# NAD kinase 2, mitochondrial (NADK2), Oryctolagus cuniculus

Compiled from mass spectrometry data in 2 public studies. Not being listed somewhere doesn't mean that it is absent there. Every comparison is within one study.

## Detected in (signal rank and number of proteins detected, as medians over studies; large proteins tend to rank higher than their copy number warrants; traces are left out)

liver [rank 400 of 1100 (1 study)]
liver (Oryctolagus cuniculus with Rabbit haemorrhagic disease virus) [rank 490 of 1200 (1 study)]
heart left ventricle [rank 1600 of 4300 (1 study)]